## Protein changes after LIN28A overexpression in human K562 leukemia cells (rows 1–148 of 296)

LIN28A is an RNA-binding protein that blocks maturation of let-7 microRNAs and regulates translation of many mRNAs. Parental K562 chronic myeloid leukemia cells were stably transduced with a lentiviral vector expressing LIN28A or an empty vector and sorted for GFP. The study reports that this overexpression makes K562 cells resistant to imatinib.

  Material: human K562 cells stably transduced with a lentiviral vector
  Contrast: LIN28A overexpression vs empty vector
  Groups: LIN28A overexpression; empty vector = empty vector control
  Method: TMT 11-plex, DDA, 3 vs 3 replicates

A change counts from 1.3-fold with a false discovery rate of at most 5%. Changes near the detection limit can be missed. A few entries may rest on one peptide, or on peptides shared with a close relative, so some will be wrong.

Of 6914 proteins tested, 160 were higher and 136 lower in “LIN28A overexpression” than in “empty vector”.

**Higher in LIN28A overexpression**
{"symbol": "LIN28A", "protein name": "Protein lin-28 homolog A", "factor": "3x", "same direction in": "3/3"}
{"symbol": "GDPD3", "protein name": "Lysophospholipase D GDPD3", "factor": "2.5x", "same direction in": "3/3"}
{"symbol": "ACTBL2", "protein name": "Beta-actin-like protein 2", "factor": "2x", "same direction in": "3/3"}
{"symbol": "S100A1", "protein name": "Protein S100-A1", "factor": "2x", "same direction in": "3/3"}
{"symbol": "DNAJB2", "protein name": "DnaJ homolog subfamily B member 2", "factor": "1.9x", "same direction in": "3/3"}
{"symbol": "CNN1", "protein name": "Calponin-1", "factor": "1.9x", "same direction in": "3/3"}
{"symbol": "TMEM101", "protein name": "Transmembrane protein 101", "factor": "1.8x", "same direction in": "3/3"}
{"symbol": "ARF4", "protein name": "ADP-ribosylation factor 4", "factor": "1.8x", "same direction in": "3/3"}
{"symbol": "DCTN6", "protein name": "Dynactin subunit 6", "factor": "1.8x", "same direction in": "3/3"}
{"symbol": "RBP5", "protein name": "Retinol-binding protein 5", "factor": "1.8x", "same direction in": "3/3"}
{"symbol": "PLCH1", "protein name": "1-phosphatidylinositol 4,5-bisphosphate phosphodiesterase eta-1", "factor": "1.7x", "same direction in": "3/3"}
{"symbol": "GRAMD1A", "protein name": "Protein Aster-A", "factor": "1.7x", "same direction in": "3/3"}
{"symbol": "ART4", "protein name": "Ecto-ADP-ribosyltransferase 4", "factor": "1.7x", "same direction in": "3/3"}
{"symbol": "RAB6B", "protein name": "Ras-related protein Rab-6B", "factor": "1.7x", "same direction in": "3/3"}
{"symbol": "KYAT1", "protein name": "Kynurenine--oxoglutarate transaminase 1", "factor": "1.7x", "same direction in": "3/3"}
{"symbol": "CRELD1", "protein name": "Protein disulfide isomerase CRELD1", "factor": "1.7x", "same direction in": "3/3"}
{"symbol": "RAB3D", "protein name": "Ras-related protein Rab-3D", "factor": "1.7x", "same direction in": "3/3"}
{"symbol": "MROH1", "protein name": "Maestro heat-like repeat-containing protein family member 1", "factor": "1.7x", "same direction in": "3/3"}
{"symbol": "EEF1A2", "protein name": "Elongation factor 1-alpha 2", "factor": "1.6x", "same direction in": "3/3"}
{"symbol": "BLZF1", "protein name": "Golgin-45", "factor": "1.6x", "same direction in": "3/3"}
{"symbol": "UPRT", "protein name": "Uracil phosphoribosyltransferase homolog", "factor": "1.6x", "same direction in": "3/3"}
{"symbol": "SERPINI1", "protein name": "Neuroserpin", "factor": "1.6x", "same direction in": "3/3"}
{"symbol": "MAGEH1", "protein name": "Melanoma-associated antigen H1", "factor": "1.6x", "same direction in": "3/3"}
{"symbol": "MAPT", "protein name": "Microtubule-associated protein tau", "factor": "1.6x", "same direction in": "3/3"}
{"symbol": "DOK2", "protein name": "Docking protein 2", "factor": "1.6x", "same direction in": "3/3"}
{"symbol": "RRAS", "protein name": "Ras-related protein R-Ras", "factor": "1.6x", "same direction in": "3/3"}
{"symbol": "GALM", "protein name": "Galactose mutarotase", "factor": "1.6x", "same direction in": "3/3"}
{"symbol": "UBE2L6", "protein name": "Ubiquitin/ISG15-conjugating enzyme E2 L6", "factor": "1.6x", "same direction in": "3/3"}
{"symbol": "POFUT2", "protein name": "GDP-fucose protein O-fucosyltransferase 2", "factor": "1.6x", "same direction in": "3/3"}
{"symbol": "CRYAB", "protein name": "Alpha-crystallin B chain", "factor": "1.6x", "same direction in": "3/3"}
{"symbol": "AFMID", "protein name": "Kynurenine formamidase", "factor": "1.5x", "same direction in": "3/3"}
{"symbol": "RAB5B", "protein name": "Ras-related protein Rab-5B", "factor": "1.5x", "same direction in": "3/3"}
{"symbol": "YIF1A", "protein name": "Protein YIF1A", "factor": "1.5x", "same direction in": "3/3"}
{"symbol": "PHF20L1", "protein name": "PHD finger protein 20-like protein 1", "factor": "1.5x", "same direction in": "3/3"}
{"symbol": "KLF3", "protein name": "Krueppel-like factor 3", "factor": "1.5x", "same direction in": "3/3"}
{"symbol": "GPN2", "protein name": "GPN-loop GTPase 2", "factor": "1.5x", "same direction in": "3/3"}
{"symbol": "DDR1", "protein name": "Epithelial discoidin domain-containing receptor 1", "factor": "1.5x", "same direction in": "3/3"}
{"symbol": "FN3K", "protein name": "Fructosamine-3-kinase", "factor": "1.5x", "same direction in": "3/3"}
{"symbol": "P4HA1", "protein name": "Prolyl 4-hydroxylase subunit alpha-1", "factor": "1.5x", "same direction in": "3/3"}
{"symbol": "VWDE", "protein name": "von Willebrand factor D and EGF domain-containing protein", "factor": "1.5x", "same direction in": "3/3"}
{"symbol": "ABHD5", "protein name": "1-acylglycerol-3-phosphate O-acyltransferase ABHD5", "factor": "1.5x", "same direction in": "3/3"}
{"symbol": "GSTM3", "protein name": "Glutathione S-transferase Mu 3", "factor": "1.5x", "same direction in": "3/3"}
{"symbol": "RAB3IL1", "protein name": "Guanine nucleotide exchange factor for Rab-3A", "factor": "1.5x", "same direction in": "3/3"}
{"symbol": "PLIN2", "protein name": "Perilipin-2", "factor": "1.5x", "same direction in": "3/3"}
{"symbol": "SLC2A1", "protein name": "Solute carrier family 2, facilitated glucose transporter member 1", "factor": "1.5x", "same direction in": "3/3"}
{"symbol": "ABHD3", "protein name": "Phospholipase ABHD3", "factor": "1.5x", "same direction in": "3/3"}
{"symbol": "CPVL", "protein name": "Probable serine carboxypeptidase CPVL", "factor": "1.5x", "same direction in": "3/3"}
{"symbol": "TLCD4", "protein name": "TLC domain-containing protein 4", "factor": "1.5x", "same direction in": "3/3"}
{"symbol": "FTL", "protein name": "Ferritin light chain", "factor": "1.5x", "same direction in": "3/3"}
{"symbol": "GLRX", "protein name": "Glutaredoxin-1", "factor": "1.5x", "same direction in": "3/3"}
{"symbol": "ERGIC1", "protein name": "Endoplasmic reticulum-Golgi intermediate compartment protein 1", "factor": "1.5x", "same direction in": "3/3"}
{"symbol": "TUBB2B", "protein name": "Tubulin beta-2B chain", "factor": "1.5x", "same direction in": "3/3"}
{"symbol": "TSPAN13", "protein name": "Tetraspanin-13", "factor": "1.5x", "same direction in": "3/3"}
{"symbol": "GOLGA5", "protein name": "Golgin subfamily A member 5", "factor": "1.5x", "same direction in": "3/3"}
{"symbol": "ASS1", "protein name": "Argininosuccinate synthase", "factor": "1.5x", "same direction in": "3/3"}
{"symbol": "EPHB4", "protein name": "Ephrin type-B receptor 4", "factor": "1.4x", "same direction in": "3/3"}
{"symbol": "DDAH2", "protein name": "Putative hydrolase DDAH2", "factor": "1.4x", "same direction in": "3/3"}
{"symbol": "ARL3", "protein name": "ADP-ribosylation factor-like protein 3", "factor": "1.4x", "same direction in": "3/3"}
{"symbol": "TUBB2A", "protein name": "Tubulin beta-2A chain", "factor": "1.4x", "same direction in": "3/3"}
{"symbol": "GDI1", "protein name": "Rab GDP dissociation inhibitor alpha", "factor": "1.4x", "same direction in": "3/3"}
{"symbol": "CYTH1", "protein name": "Cytohesin-1", "factor": "1.4x", "same direction in": "3/3"}
{"symbol": "PGM3", "protein name": "Phosphoacetylglucosamine mutase", "factor": "1.4x", "same direction in": "3/3"}
{"symbol": "KLC4", "protein name": "Kinesin light chain 4", "factor": "1.4x", "same direction in": "3/3"}
{"symbol": "RFK", "protein name": "Riboflavin kinase", "factor": "1.4x", "same direction in": "3/3"}
{"symbol": "AP3S2", "protein name": "AP-3 complex subunit sigma-2", "factor": "1.4x", "same direction in": "3/3"}
{"symbol": "SCARB2", "protein name": "Lysosome membrane protein 2", "factor": "1.4x", "same direction in": "3/3"}
{"symbol": "OPTN", "protein name": "Optineurin", "factor": "1.4x", "same direction in": "3/3"}
{"symbol": "ACVR1", "protein name": "Activin receptor type-1", "factor": "1.4x", "same direction in": "3/3"}
{"symbol": "SEC22B", "protein name": "Vesicle-trafficking protein SEC22b", "factor": "1.4x", "same direction in": "3/3"}
{"symbol": "HSP90B1", "protein name": "Endoplasmin", "factor": "1.4x", "same direction in": "3/3"}
{"symbol": "PDXDC1", "protein name": "Pyridoxal-dependent decarboxylase domain-containing protein 1", "factor": "1.4x", "same direction in": "3/3"}
{"symbol": "SEC23A", "protein name": "Protein transport protein Sec23A", "factor": "1.4x", "same direction in": "3/3"}
{"symbol": "UBE2G2", "protein name": "Ubiquitin-conjugating enzyme E2 G2", "factor": "1.4x", "same direction in": "3/3"}
{"symbol": "MSMO1", "protein name": "Methylsterol monooxygenase 1", "factor": "1.4x", "same direction in": "3/3"}

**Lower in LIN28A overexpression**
{"gene": "ZC2HC1A", "protein": "Zinc finger C2HC domain-containing protein 1A", "factor": "2.8x", "same direction in": "3/3"}
{"gene": "PAGE5", "protein": "P antigen family member 5", "factor": "2.3x", "same direction in": "3/3"}
{"gene": "TIMM10", "protein": "Mitochondrial import inner membrane translocase subunit Tim10", "factor": "2.3x", "same direction in": "3/3"}
{"gene": "NDFIP1", "protein": "NEDD4 family-interacting protein 1", "factor": "2.3x", "same direction in": "3/3"}
{"gene": "ANAPC13", "protein": "Anaphase-promoting complex subunit 13", "factor": "2.2x", "same direction in": "3/3"}
{"gene": "TOMM7", "protein": "Mitochondrial import receptor subunit TOM7 homolog", "factor": "2.2x", "same direction in": "3/3"}
{"gene": "DHRS2", "protein": "Dehydrogenase/reductase SDR family member 2, mitochondrial", "factor": "2.1x", "same direction in": "3/3"}
{"gene": "COX19", "protein": "Cytochrome c oxidase assembly protein COX19", "factor": "2.1x", "same direction in": "3/3"}
{"gene": "ARPP19", "protein": "cAMP-regulated phosphoprotein 19", "factor": "2.1x", "same direction in": "3/3"}
{"gene": "SLC38A2", "protein": "Sodium-coupled neutral amino acid symporter 2", "factor": "2x", "same direction in": "3/3"}
{"gene": "COA3", "protein": "Cytochrome c oxidase assembly factor 3 homolog, mitochondrial", "factor": "2x", "same direction in": "3/3"}
{"gene": "ALS2", "protein": "Alsin", "factor": "1.9x", "same direction in": "3/3"}
{"gene": "CDC26", "protein": "Anaphase-promoting complex subunit CDC26", "factor": "1.8x", "same direction in": "3/3"}
{"gene": "SSNA1", "protein": "Microtubule nucleation factor SSNA1", "factor": "1.8x", "same direction in": "3/3"}
{"gene": "ASDURF", "protein": "ASNSD1 upstream open reading frame protein", "factor": "1.8x", "same direction in": "3/3"}
{"gene": "ENSA", "protein": "Alpha-endosulfine", "factor": "1.8x", "same direction in": "3/3"}
{"gene": "PAGE2B", "protein": "Putative G antigen family E member 3", "factor": "1.8x", "same direction in": "3/3"}
{"gene": "INPP1", "protein": "Inositol polyphosphate 1-phosphatase", "factor": "1.8x", "same direction in": "3/3"}
{"gene": "SLC38A1", "protein": "Sodium-coupled neutral amino acid symporter 1", "factor": "1.7x", "same direction in": "3/3"}
{"gene": "MYCBP", "protein": "c-Myc-binding protein", "factor": "1.7x", "same direction in": "3/3"}
{"gene": "INIP", "protein": "SOSS complex subunit C", "factor": "1.7x", "same direction in": "3/3"}
{"gene": "COA6", "protein": "Cytochrome c oxidase assembly factor 6 homolog", "factor": "1.7x", "same direction in": "3/3"}
{"gene": "USP17L5", "protein": "Ubiquitin carboxyl-terminal hydrolase 17-like protein 5", "factor": "1.7x", "same direction in": "3/3"}
{"gene": "REN", "protein": "Renin", "factor": "1.7x", "same direction in": "3/3"}
{"gene": "CD53", "protein": "Leukocyte surface antigen CD53", "factor": "1.7x", "same direction in": "3/3"}
{"gene": "ZNF672", "protein": "Zinc finger protein 672", "factor": "1.6x", "same direction in": "3/3"}
{"gene": "ORC6", "protein": "Origin recognition complex subunit 6", "factor": "1.6x", "same direction in": "3/3"}
{"gene": "ITM2A", "protein": "Integral membrane protein 2A", "factor": "1.6x", "same direction in": "3/3"}
{"gene": "LAPTM5", "protein": "Lysosomal-associated transmembrane protein 5", "factor": "1.6x", "same direction in": "3/3"}
{"gene": "TIMM13", "protein": "Mitochondrial import inner membrane translocase subunit Tim13", "factor": "1.6x", "same direction in": "3/3"}
{"gene": "RBM3", "protein": "RNA-binding protein 3", "factor": "1.6x", "same direction in": "3/3"}
{"gene": "CARD9", "protein": "Caspase recruitment domain-containing protein 9", "factor": "1.6x", "same direction in": "3/3"}
{"gene": "COX5B", "protein": "Cytochrome c oxidase subunit 5B, mitochondrial", "factor": "1.6x", "same direction in": "3/3"}
{"gene": "CMC1", "protein": "COX assembly mitochondrial protein homolog", "factor": "1.6x", "same direction in": "3/3"}
{"gene": "DNAJC12", "protein": "DnaJ homolog subfamily C member 12", "factor": "1.6x", "same direction in": "3/3"}
{"gene": "EDARADD", "protein": "Ectodysplasin-A receptor-associated adapter protein", "factor": "1.6x", "same direction in": "3/3"}
{"gene": "TRADD", "protein": "Tumor necrosis factor receptor type 1-associated DEATH domain protein", "factor": "1.5x", "same direction in": "3/3"}
{"gene": "NEPRO", "protein": "Nucleolus and neural progenitor protein", "factor": "1.5x", "same direction in": "3/3"}
{"gene": "LPCAT2", "protein": "Lysophosphatidylcholine acyltransferase 2", "factor": "1.5x", "same direction in": "3/3"}
{"gene": "NDUFC2", "protein": "NADH dehydrogenase [ubiquinone] 1 subunit C2", "factor": "1.5x", "same direction in": "3/3"}
{"gene": "NMRAL1", "protein": "NmrA-like family domain-containing protein 1", "factor": "1.5x", "same direction in": "3/3"}
{"gene": "ALDH1L2", "protein": "Mitochondrial 10-formyltetrahydrofolate dehydrogenase", "factor": "1.5x", "same direction in": "3/3"}
{"gene": "POLE4", "protein": "DNA polymerase epsilon subunit 4", "factor": "1.5x", "same direction in": "3/3"}
{"gene": "COX7A2", "protein": "Cytochrome c oxidase subunit 7A2, mitochondrial", "factor": "1.5x", "same direction in": "3/3"}
{"gene": "SDHAF3", "protein": "Succinate dehydrogenase assembly factor 3, mitochondrial", "factor": "1.5x", "same direction in": "3/3"}
{"gene": "DDA1", "protein": "DET1- and DDB1-associated protein 1", "factor": "1.5x", "same direction in": "3/3"}
{"gene": "TANGO6", "protein": "Transport and Golgi organization protein 6 homolog", "factor": "1.5x", "same direction in": "3/3"}
{"gene": "TBCA", "protein": "Tubulin-specific chaperone A", "factor": "1.5x", "same direction in": "3/3"}
{"gene": "SNRPC", "protein": "U1 small nuclear ribonucleoprotein C", "factor": "1.5x", "same direction in": "3/3"}
{"gene": "HYPK", "protein": "Huntingtin-interacting protein K", "factor": "1.5x", "same direction in": "3/3"}
{"gene": "CENPH", "protein": "Centromere protein H", "factor": "1.5x", "same direction in": "3/3"}
{"gene": "COX6B1", "protein": "Cytochrome c oxidase subunit 6B1", "factor": "1.5x", "same direction in": "3/3"}
{"gene": "HSBP1", "protein": "Heat shock factor-binding protein 1", "factor": "1.4x", "same direction in": "3/3"}
{"gene": "FAR1", "protein": "Fatty acyl-CoA reductase 1", "factor": "1.4x", "same direction in": "3/3"}
{"gene": "FAM136A", "protein": "Protein FAM136A", "factor": "1.4x", "same direction in": "3/3"}
{"gene": "PPP1R14B", "protein": "Protein phosphatase 1 regulatory subunit 14B", "factor": "1.4x", "same direction in": "3/3"}
{"gene": "CORO1A", "protein": "Coronin-1A", "factor": "1.4x", "same direction in": "3/3"}
{"gene": "NDUFA8", "protein": "NADH dehydrogenase [ubiquinone] 1 alpha subcomplex subunit 8", "factor": "1.4x", "same direction in": "3/3"}
{"gene": "CEP20", "protein": "Centrosomal protein 20", "factor": "1.4x", "same direction in": "3/3"}
{"gene": "NDUFB4", "protein": "NADH dehydrogenase [ubiquinone] 1 beta subcomplex subunit 4", "factor": "1.4x", "same direction in": "3/3"}
{"gene": "SKA2", "protein": "Spindle and kinetochore-associated protein 2", "factor": "1.4x", "same direction in": "3/3"}
{"gene": "SLC43A1", "protein": "Large neutral amino acids transporter small subunit 3", "factor": "1.4x", "same direction in": "3/3"}
{"gene": "LCP2", "protein": "Lymphocyte cytosolic protein 2", "factor": "1.4x", "same direction in": "3/3"}
{"gene": "PDRG1", "protein": "p53 and DNA damage-regulated protein 1", "factor": "1.4x", "same direction in": "3/3"}
{"gene": "RNF149", "protein": "E3 ubiquitin-protein ligase RNF149", "factor": "1.4x", "same direction in": "3/3"}
{"gene": "FIS1", "protein": "Mitochondrial fission 1 protein", "factor": "1.4x", "same direction in": "3/3"}
{"gene": "PRMT1", "protein": "Protein arginine N-methyltransferase 1", "factor": "1.4x", "same direction in": "3/3"}
{"gene": "TRPV2", "protein": "Transient receptor potential cation channel subfamily V member 2", "factor": "1.4x", "same direction in": "3/3"}
{"gene": "NDUFA5", "protein": "NADH dehydrogenase [ubiquinone] 1 alpha subcomplex subunit 5", "factor": "1.4x", "same direction in": "3/3"}
{"gene": "NDUFA4", "protein": "Cytochrome c oxidase subunit NDUFA4", "factor": "1.4x", "same direction in": "3/3"}
{"gene": "HIGD2A", "protein": "HIG1 domain family member 2A, mitochondrial", "factor": "1.4x", "same direction in": "3/3"}
{"gene": "WAS", "protein": "Actin nucleation-promoting factor WAS", "factor": "1.4x", "same direction in": "3/3"}
{"gene": "UQCRB", "protein": "Cytochrome b-c1 complex subunit 7", "factor": "1.4x", "same direction in": "3/3"}
{"gene": "CHMP3", "protein": "Charged multivesicular body protein 3", "factor": "1.4x", "same direction in": "3/3"}

LIN28A itself shows the largest increase, about threefold. Among the decreases are several small mitochondrial proteins: cytochrome c oxidase assembly factors COX19, COA3 and COA6, COX7A2, and the import subunits TIMM10 and TOMM7. Anaphase-promoting complex subunits ANAPC13 and CDC26 and the cancer-testis antigens PAGE5 and PAGE2B also fall.